**Chlamydomonas reinhardtii CHLRE_12g500500v5 Methyltransferase**

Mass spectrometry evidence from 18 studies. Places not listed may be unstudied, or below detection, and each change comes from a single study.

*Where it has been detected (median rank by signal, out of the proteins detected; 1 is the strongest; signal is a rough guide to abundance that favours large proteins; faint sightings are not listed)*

- cultured cells  no. 330 of 2400 (14 studies, middle half 280 to 580)

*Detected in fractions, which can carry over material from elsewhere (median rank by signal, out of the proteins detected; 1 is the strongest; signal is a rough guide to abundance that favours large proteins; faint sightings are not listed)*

- cultured cells, thylakoid membranes  no. 84 of 1300 (1 study)
- cultured cells, mitochondria  no. 63 of 600 (1 study)
- cilia  no. 93 of 1100 (1 study)
- cultured cells, membranes  no. 210 of 1800 (1 study)
- cultured cells, thylakoids  no. 280 of 2200 (1 study)

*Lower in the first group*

- very low CO2 (24 h) vs high CO2, in wild type — Chlamydomonas reinhardtii CC-4349 cells grown photoautotrophically — 1.8× (n=6)